**Tb927.6.4410 (S-adenosylmethionine decarboxylase proenzyme) in Trypanosoma brucei**

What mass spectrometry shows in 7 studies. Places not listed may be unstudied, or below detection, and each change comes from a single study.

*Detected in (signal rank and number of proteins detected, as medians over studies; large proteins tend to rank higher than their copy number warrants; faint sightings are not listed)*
- bloodstream-form parasites (Trypanosoma brucei brucei with Mus musculus)  no. 1300 of 5300 (1 study)
- bloodstream form  no. 1300 of 3900 (1 study)
- cultured cells  no. 1700 of 3700 (3 studies, 1200 to 1700)

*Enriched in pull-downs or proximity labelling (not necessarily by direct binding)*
- streptavidin pull-downs of biotinylated proteins from Trypanosoma brucei bloodstream-form cells; PABP1-TurboID pull-down vs untagged wild-type control: quantified only in PABP1 bait (n=3)
- streptavidin pull-downs from procyclic Trypanosoma brucei cells; ALPH1-TurboID (endogenous) vs parental cells without TurboID: quantified only in ALPH1 endogenous (n=2)